**Actin-modulator (MGAL_10B082711), Mytilus galloprovincialis**

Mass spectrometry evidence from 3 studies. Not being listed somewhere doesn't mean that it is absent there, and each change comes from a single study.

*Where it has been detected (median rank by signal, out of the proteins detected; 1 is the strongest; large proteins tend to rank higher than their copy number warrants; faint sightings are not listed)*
- hemocytes	no. 16 of 1100 (1 study)
- gill	no. 66 of 3600 (1 study)
- oocytes	no. 1200 of 2700 (1 study)